# Pseudomonas aeruginosa hemL – Glutamate-1-semialdehyde 2,1-aminomutase

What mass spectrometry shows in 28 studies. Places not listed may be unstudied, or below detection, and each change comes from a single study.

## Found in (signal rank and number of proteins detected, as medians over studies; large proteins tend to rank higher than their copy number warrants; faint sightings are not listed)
pellicle biofilm; no. 180 of 1800 (1 study)
intracellular in epithelial cells (Pseudomonas aeruginosa with Homo sapiens); no. 410 of 4200 (1 study)
cultured cells; no. 340 of 2600 (21 studies, middle half 260 to 400)
cultured cells (Pseudomonas aeruginosa with Pseudomonas phage phiKZ); no. 450 of 3000 (2 studies)
cultured cells (Pseudomonas aeruginosa with Pseudomonas phage WCHPA-P1); no. 620 of 3400 (1 study)

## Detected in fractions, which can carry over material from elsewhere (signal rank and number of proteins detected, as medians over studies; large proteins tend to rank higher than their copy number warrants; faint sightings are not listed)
cultured cells, cell surface; no. 85 of 930 (1 study)
cultured cells, soluble fraction; no. 190 of 2200 (1 study)
cultured cells, extracellular vesicles; no. 220 of 1500 (2 studies, 190 to 240)
cultured cells, membranes; no. 420 of 3600 (1 study)

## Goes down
carbenicillin (4 h) vs untreated 4 h control — Pseudomonas aeruginosa clinical isolate LESB58 grown in cation-adjusted Mueller-Hinton broth — 1.7x (n=4)